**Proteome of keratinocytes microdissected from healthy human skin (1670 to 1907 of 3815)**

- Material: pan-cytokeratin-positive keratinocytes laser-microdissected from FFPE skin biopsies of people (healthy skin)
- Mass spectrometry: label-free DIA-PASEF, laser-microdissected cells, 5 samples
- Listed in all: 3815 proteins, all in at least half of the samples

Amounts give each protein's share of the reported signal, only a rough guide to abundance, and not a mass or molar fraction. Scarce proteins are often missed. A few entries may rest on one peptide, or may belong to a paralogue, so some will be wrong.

| gene name | protein | share (ppm) | found in |
| --- | --- | --- | --- |
| TTC1 | Tetratricopeptide repeat protein 1 | 69 | 5/5 |
| PLCB3 | 1-phosphatidylinositol 4,5-bisphosphate phosphodiesterase beta-3 | 69 | 5/5 |
| PNKP | Bifunctional polynucleotide phosphatase/kinase | 69 | 5/5 |
| PFDN2 | Prefoldin subunit 2 | 69 | 5/5 |
| CAPRIN1 | Caprin-1 | 69 | 5/5 |
| PPME1 | Protein phosphatase methylesterase 1 | 69 | 5/5 |
| MCCC2 | Methylcrotonoyl-CoA carboxylase beta chain, mitochondrial | 69 | 5/5 |
| PSME3 | Proteasome activator complex subunit 3 | 69 | 5/5 |
| C1QBP | Complement component 1 Q subcomponent-binding protein, mitochondrial | 69 | 5/5 |
| VAC14 | Protein VAC14 homolog | 69 | 5/5 |
| WDR82 | WD repeat-containing protein 82 | 69 | 5/5 |
| IGLC2/IGLC3 | Immunoglobulin lambda constant 2 | 69 | 5/5 |
| SRP68 | Signal recognition particle subunit SRP68 | 69 | 5/5 |
| DNAJB11 | DnaJ homolog subfamily B member 11 | 69 | 5/5 |
| SMARCA2 | SWI/SNF-related matrix-associated actin-dependent regulator of chromatin subfamily A member 2 | 69 | 5/5 |
| S100A8 | Protein S100-A8 | 69 | 4/5 |
| SUGT1 | Protein SGT1 homolog | 68 | 5/5 |
| KLK10 | Kallikrein-10 | 68 | 3/5 |
| ALDH5A1 | Succinate-semialdehyde dehydrogenase, mitochondrial | 68 | 5/5 |
| ANKFY1 | Rabankyrin-5 | 68 | 5/5 |
| EIF2B1 | Translation initiation factor eIF2B subunit alpha | 68 | 5/5 |
| TMX3 | Protein disulfide-isomerase TMX3 | 68 | 5/5 |
| DDI2 | Protein DDI1 homolog 2 | 68 | 5/5 |
| XPOT | Exportin-T | 68 | 5/5 |
| COPS3 | COP9 signalosome complex subunit 3 | 68 | 5/5 |
| STAT1 | Signal transducer and activator of transcription 1-alpha/beta | 68 | 5/5 |
| SLC44A2 | Choline transporter-like protein 2 | 68 | 5/5 |
| NUP107 | Nuclear pore complex protein Nup107 | 68 | 5/5 |
| NAT10 | RNA cytidine acetyltransferase | 68 | 5/5 |
| ABCF1 | ATP-binding cassette sub-family F member 1 | 68 | 5/5 |
| C1S | Complement C1s subcomponent | 68 | 4/5 |
| NDUFA12 | NADH dehydrogenase [ubiquinone] 1 alpha subcomplex subunit 12 | 68 | 5/5 |
| GLG1 | Golgi apparatus protein 1 | 68 | 5/5 |
| C11orf54 | Ester hydrolase C11orf54 | 68 | 5/5 |
| PES1 | Pescadillo homolog | 68 | 5/5 |
| AHCYL1 | S-adenosylhomocysteine hydrolase-like protein 1 | 68 | 5/5 |
| ATG7 | Ubiquitin-like modifier-activating enzyme ATG7 | 68 | 5/5 |
| HEXB | Beta-hexosaminidase subunit beta | 68 | 5/5 |
| HSPA4L | Heat shock 70 kDa protein 4L | 68 | 5/5 |
| DIABLO | Diablo IAP-binding mitochondrial protein | 68 | 5/5 |
| LNPK | Endoplasmic reticulum junction formation protein lunapark | 68 | 5/5 |
| CTNNBL1 | Beta-catenin-like protein 1 | 68 | 5/5 |
| CYBRD1 | Plasma membrane ascorbate-dependent reductase CYBRD1 | 67 | 5/5 |
| FDPS | Farnesyl pyrophosphate synthase | 67 | 5/5 |
| DEGS1 | Sphingolipid delta(4)-desaturase DES1 | 67 | 5/5 |
| SIGMAR1 | Sigma non-opioid intracellular receptor 1 | 67 | 5/5 |
| RAB21 | Ras-related protein Rab-21 | 67 | 5/5 |
| HPX | Hemopexin | 67 | 4/5 |
| SEC23IP | SEC23-interacting protein | 67 | 5/5 |
| NUP88 | Nuclear pore complex protein Nup88 | 67 | 5/5 |
| SEPHS1 | Selenide, water dikinase 1 | 67 | 5/5 |
| EXOC4 | Exocyst complex component 4 | 67 | 5/5 |
| ESRP2 | Epithelial splicing regulatory protein 2 | 67 | 5/5 |
| IGBP1 | Immunoglobulin-binding protein 1 | 67 | 5/5 |
| SEC22B | Vesicle-trafficking protein SEC22b | 67 | 5/5 |
| GSE1 | Genetic suppressor element 1 | 66 | 5/5 |
| TMEM126A | Transmembrane protein 126A | 66 | 5/5 |
| HLA-E | HLA class I histocompatibility antigen, alpha chain E | 66 | 5/5 |
| AZGP1 | Zinc-alpha-2-glycoprotein | 66 | 5/5 |
| ACO1 | Cytoplasmic aconitate hydratase | 66 | 5/5 |
| UBE2K | Ubiquitin-conjugating enzyme E2 K | 66 | 5/5 |
| DCTN6 | Dynactin subunit 6 | 66 | 5/5 |
| LAMA3 | Laminin subunit alpha-3 | 66 | 5/5 |
| UBQLN1 | Ubiquilin-1 | 66 | 5/5 |
| GORASP2 | Golgi reassembly-stacking protein 2 | 66 | 5/5 |
| HEBP2 | Heme-binding protein 2 | 66 | 5/5 |
| LHPP | Phospholysine phosphohistidine inorganic pyrophosphate phosphatase | 66 | 5/5 |
| TLCD3A | TLC domain-containing protein 3A | 66 | 5/5 |
| VSIG8 | V-set and immunoglobulin domain-containing protein 8 | 66 | 5/5 |
| SERPINB12 | Serpin B12 | 66 | 5/5 |
| SPCS3 | Signal peptidase complex subunit 3 | 66 | 5/5 |
| SELENBP1 | Methanethiol oxidase | 66 | 5/5 |
| CLTCL1 | Clathrin heavy chain 2 | 66 | 5/5 |
| RANBP2 | E3 SUMO-protein ligase RanBP2 | 66 | 5/5 |
| REXO2 | Oligoribonuclease, mitochondrial | 66 | 5/5 |
| EIF1AY/EIF1AX | Eukaryotic translation initiation factor 1A, Y-chromosomal | 66 | 5/5 |
| TTR | Transthyretin | 66 | 5/5 |
| ALAD | Delta-aminolevulinic acid dehydratase | 66 | 5/5 |
| TMTC3 | Protein O-mannosyl-transferase TMTC3 | 66 | 5/5 |
| SF3A3 | Splicing factor 3A subunit 3 | 66 | 5/5 |
| OGT | UDP-N-acetylglucosamine--peptide N-acetylglucosaminyltransferase 110 kDa subunit | 66 | 5/5 |
| GSDMC | Gasdermin-C | 66 | 5/5 |
| UFD1 | Ubiquitin recognition factor in ER-associated degradation protein 1 | 66 | 5/5 |
| FGA | Fibrinogen alpha chain | 66 | 5/5 |
| IFI16 | Gamma-interferon-inducible protein 16 | 66 | 5/5 |
| NCBP1 | Nuclear cap-binding protein subunit 1 | 65 | 5/5 |
| LBR | Delta(14)-sterol reductase LBR | 65 | 5/5 |
| NUP98 | Nuclear pore complex protein Nup98-Nup96 | 65 | 5/5 |
| UBXN6 | UBX domain-containing protein 6 | 65 | 5/5 |
| CRYGC/CRYGB/CRYGA | Gamma-crystallin C | 65 | 5/5 |
| HDHD5 | Haloacid dehalogenase-like hydrolase domain-containing 5 | 65 | 5/5 |
| PICALM | Phosphatidylinositol-binding clathrin assembly protein | 65 | 5/5 |
| CARS1 | Cysteine--tRNA ligase, cytoplasmic | 65 | 5/5 |
| IBA57 | Iron-sulfur cluster assembly factor IBA57, mitochondrial | 65 | 5/5 |
| PPCS | Phosphopantothenate--cysteine ligase | 65 | 5/5 |
| EXOSC4 | Exosome complex component RRP41 | 65 | 5/5 |
| ACOT7 | Cytosolic acyl coenzyme A thioester hydrolase | 65 | 5/5 |
| MCU | Calcium uniporter protein, mitochondrial | 65 | 5/5 |
| NUDCD2 | NudC domain-containing protein 2 | 65 | 5/5 |
| EMC8 | ER membrane protein complex subunit 8 | 65 | 5/5 |
| KIAA1217 | Sickle tail protein homolog | 65 | 5/5 |
| DENR | Density-regulated protein | 65 | 5/5 |
| MOV10 | Helicase MOV-10 | 65 | 5/5 |
| CISD1 | CDGSH iron-sulfur domain-containing protein 1 | 65 | 5/5 |
| M6PR | Cation-dependent mannose-6-phosphate receptor | 64 | 5/5 |
| CYB5B | Cytochrome b5 type B | 64 | 5/5 |
| OGA | Protein O-GlcNAcase | 64 | 5/5 |
| SH3PXD2B | SH3 and PX domain-containing protein 2B | 64 | 5/5 |
| SLC25A22 | Mitochondrial glutamate carrier 1 | 64 | 5/5 |
| NME2 | Nucleoside diphosphate kinase B | 64 | 5/5 |
| TSC2 | Tuberin | 64 | 5/5 |
| PCNP | PEST proteolytic signal-containing nuclear protein | 64 | 5/5 |
| NUP153 | Nuclear pore complex protein Nup153 | 64 | 5/5 |
| HTATSF1 | 17S U2 SnRNP complex component HTATSF1 | 64 | 5/5 |
| UBA6 | Ubiquitin-like modifier-activating enzyme 6 | 64 | 5/5 |
| PRKAG1 | 5'-AMP-activated protein kinase subunit gamma-1 | 64 | 5/5 |
| GTF2F2 | General transcription factor IIF subunit 2 | 64 | 5/5 |
| FDX1 | Adrenodoxin, mitochondrial | 64 | 5/5 |
| COPS6 | COP9 signalosome complex subunit 6 | 64 | 5/5 |
| ZRANB2 | Zinc finger Ran-binding domain-containing protein 2 | 64 | 5/5 |
| ZYX | Zyxin | 64 | 5/5 |
| ACSL1 | Long-chain-fatty-acid--CoA ligase 1 | 64 | 5/5 |
| ABI1 | Abl interactor 1 | 64 | 5/5 |
| H2AC4/H2AC25 | Histone H2A type 1-B/E | 64 | 5/5 |
| ACTL6A | Actin-like protein 6A | 64 | 5/5 |
| NLRX1 | NLR family member X1 | 64 | 5/5 |
| SPRYD4 | SPRY domain-containing protein 4 | 64 | 5/5 |
| RIN1 | Ras and Rab interactor 1 | 64 | 5/5 |
| DRAP1 | Dr1-associated corepressor | 64 | 5/5 |
| TM9SF4 | Transmembrane 9 superfamily member 4 | 64 | 5/5 |
| MTMR11 | Myotubularin-related protein 11 | 63 | 5/5 |
| SEPTIN5 | Septin-5 | 63 | 5/5 |
| RO60 | RNA-binding protein RO60 | 63 | 5/5 |
| MIX23 | Protein MIX23 | 63 | 5/5 |
| NIPSNAP1 | Protein NipSnap homolog 1 | 63 | 5/5 |
| PPIH | Peptidyl-prolyl cis-trans isomerase H | 63 | 5/5 |
| WARS1 | Tryptophan--tRNA ligase, cytoplasmic | 63 | 5/5 |
| TBC1D15 | TBC1 domain family member 15 | 63 | 5/5 |
| SNRNP40 | U5 small nuclear ribonucleoprotein 40 kDa protein | 63 | 5/5 |
| PTPRF | Receptor-type tyrosine-protein phosphatase F | 63 | 5/5 |
| GOLPH3L | Golgi phosphoprotein 3-like | 63 | 4/5 |
| VPS4A | Vacuolar protein sorting-associated protein 4A | 63 | 5/5 |
| RPS27L | Ribosomal protein eS27-like | 63 | 5/5 |
| NDUFS6 | NADH dehydrogenase [ubiquinone] iron-sulfur protein 6, mitochondrial | 62 | 5/5 |
| MCM2 | DNA replication licensing factor MCM2 | 62 | 5/5 |
| NDUFS7 | NADH dehydrogenase [ubiquinone] iron-sulfur protein 7, mitochondrial | 62 | 5/5 |
| ABLIM1 | Actin-binding LIM protein 1 | 62 | 5/5 |
| GNL3 | Guanine nucleotide-binding protein-like 3 | 62 | 5/5 |
| BCAT2 | Branched-chain-amino-acid aminotransferase, mitochondrial | 62 | 5/5 |
| SCIN | Scinderin | 62 | 5/5 |
| SAMM50 | Sorting and assembly machinery component 50 homolog | 62 | 5/5 |
| BICD2 | Protein bicaudal D homolog 2 | 62 | 5/5 |
| NTPCR | Cancer-related nucleoside-triphosphatase | 62 | 5/5 |
| EEFSEC | Selenocysteine-specific elongation factor | 62 | 5/5 |
| IST1 | IST1 homolog | 62 | 5/5 |
| MRTO4 | mRNA turnover protein 4 homolog | 62 | 5/5 |
| SEC23B | Protein transport protein Sec23B | 62 | 5/5 |
| TPSB2/TPSAB1 | Tryptase beta-2 | 62 | 4/5 |
| EPHA2 | Ephrin type-A receptor 2 | 62 | 5/5 |
| LARP1 | La-related protein 1 | 62 | 5/5 |
| PSMD4 | 26S proteasome non-ATPase regulatory subunit 4 | 62 | 5/5 |
| HPRT1 | Hypoxanthine-guanine phosphoribosyltransferase | 62 | 5/5 |
| PNPT1 | Polyribonucleotide nucleotidyltransferase 1, mitochondrial | 62 | 5/5 |
| AGBL2 | Cytosolic carboxypeptidase 2 | 62 | 4/5 |
| UCHL3 | Ubiquitin carboxyl-terminal hydrolase isozyme L3 | 62 | 5/5 |
| CEP131 | Centrosomal protein of 131 kDa | 62 | 5/5 |
| COL4A1 | Collagen alpha-1(IV) chain | 62 | 5/5 |
| TOR1AIP1 | Torsin-1A-interacting protein 1 | 62 | 5/5 |
| YLPM1 | YLP motif-containing protein 1 | 62 | 5/5 |
| MTAP | S-methyl-5'-thioadenosine phosphorylase | 61 | 5/5 |
| ERI3 | ERI1 exoribonuclease 3 | 61 | 5/5 |
| EIF4E | Eukaryotic translation initiation factor 4E | 61 | 5/5 |
| BRK1 | Protein BRICK1 | 61 | 5/5 |
| STAT2 | Signal transducer and activator of transcription 2 | 61 | 5/5 |
| NFKBIA | NF-kappa-B inhibitor alpha | 61 | 5/5 |
| SKIC3 | Superkiller complex protein 3 | 61 | 5/5 |
| BACC1 | BPTF-associated chromatin complex component 1 | 61 | 5/5 |
| NDUFB8 | NADH dehydrogenase [ubiquinone] 1 beta subcomplex subunit 8, mitochondrial | 61 | 5/5 |
| PNN | Pinin | 61 | 5/5 |
| CLUH | Clustered mitochondria protein homolog | 61 | 5/5 |
| MFN2 | Mitofusin-2 | 61 | 5/5 |
| MRE11 | Double-strand break repair protein MRE11 | 61 | 5/5 |
| CD47 | Leukocyte surface antigen CD47 | 61 | 5/5 |
| ABCD3 | ATP-binding cassette sub-family D member 3 | 61 | 5/5 |
| EMC1 | ER membrane protein complex subunit 1 | 61 | 5/5 |
| PHYHD1 | Phytanoyl-CoA dioxygenase domain-containing protein 1 | 61 | 5/5 |
| MRPL58 | Large ribosomal subunit protein mL62 | 61 | 5/5 |
| MLEC | Malectin | 61 | 5/5 |
| AP1M1 | AP-1 complex subunit mu-1 | 61 | 5/5 |
| ZBTB7B | Zinc finger and BTB domain-containing protein 7B | 61 | 5/5 |
| RHOT2 | Mitochondrial Rho GTPase 2 | 61 | 5/5 |
| MAB21L4 | Protein mab-21-like 4 | 61 | 5/5 |
| HMOX2 | Heme oxygenase 2 | 61 | 5/5 |
| XPC | DNA repair protein complementing XP-C cells | 61 | 5/5 |
| STUB1 | E3 ubiquitin-protein ligase CHIP | 61 | 5/5 |
| ADRM1 | Proteasomal ubiquitin receptor ADRM1 | 61 | 5/5 |
| MYG1 | MYG1 exonuclease | 60 | 5/5 |
| TBC1D4 | TBC1 domain family member 4 | 60 | 5/5 |
| RBBP9 | Serine hydrolase RBBP9 | 60 | 5/5 |
| LSM1 | U6 snRNA-associated Sm-like protein LSm1 | 60 | 5/5 |
| ECI1 | Enoyl-CoA delta isomerase 1, mitochondrial | 60 | 5/5 |
| A1BG | Alpha-1B-glycoprotein | 60 | 5/5 |
| MPO | Myeloperoxidase | 60 | 4/5 |
| XRCC1 | DNA repair protein XRCC1 | 60 | 5/5 |
| RDH14 | Retinol dehydrogenase 14 | 60 | 5/5 |
| ATP2B2 | Plasma membrane calcium-transporting ATPase 2 | 60 | 5/5 |
| RBM17 | Splicing factor 45 | 60 | 5/5 |
| SAR1B | Small COPII coat GTPase SAR1B | 60 | 5/5 |
| GARS1 | Glycine--tRNA ligase | 60 | 5/5 |
| DGLUCY | D-glutamate cyclase, mitochondrial | 60 | 5/5 |
| ITPR3 | Inositol 1,4,5-trisphosphate-gated calcium channel ITPR3 | 60 | 5/5 |
| PFDN6 | Prefoldin subunit 6 | 60 | 5/5 |
| ENOPH1 | Enolase-phosphatase E1 | 60 | 5/5 |
| SLC25A6 | ADP/ATP translocase 3 | 60 | 5/5 |
| FN3KRP | Ketosamine-3-kinase | 60 | 5/5 |
| SERPINC1 | Antithrombin-III | 60 | 5/5 |
| GAN | Gigaxonin | 60 | 5/5 |
| FGG | Fibrinogen gamma chain | 60 | 5/5 |
| UBE2V2 | Ubiquitin-conjugating enzyme E2 variant 2 | 60 | 5/5 |
| ATG4B | Cysteine protease ATG4B | 60 | 4/5 |
| GC | Vitamin D-binding protein | 59 | 4/5 |
| DNAJB2 | DnaJ homolog subfamily B member 2 | 59 | 5/5 |
| TARDBP | TAR DNA-binding protein 43 | 59 | 5/5 |
| RHEB | GTP-binding protein Rheb | 59 | 5/5 |
| KRR1 | KRR1 small subunit processome component homolog | 59 | 5/5 |
| TRAPPC4 | Trafficking protein particle complex subunit 4 | 59 | 5/5 |
| STK24 | Serine/threonine-protein kinase 24 | 59 | 5/5 |
| STT3B | Dolichyl-diphosphooligosaccharide--protein glycosyltransferase subunit STT3B | 59 | 5/5 |
| FHL2 | Four and a half LIM domains protein 2 | 59 | 5/5 |
| ATOX1 | Copper transport protein ATOX1 | 59 | 5/5 |
| KRT71 | Keratin, type II cytoskeletal 71 | 59 | 3/5 |
| CYP51A1 | Lanosterol 14-alpha demethylase | 59 | 5/5 |
| CAMSAP3 | Calmodulin-regulated spectrin-associated protein 3 | 59 | 5/5 |
| EIF2A | Eukaryotic translation initiation factor 2A | 59 | 5/5 |
| SRSF5 | Serine/arginine-rich splicing factor 5 | 59 | 5/5 |
| NDUFB3 | NADH dehydrogenase [ubiquinone] 1 beta subcomplex subunit 3 | 59 | 5/5 |
| PCNA | Proliferating cell nuclear antigen | 59 | 5/5 |
| DDX54 | ATP-dependent RNA helicase DDX54 | 59 | 5/5 |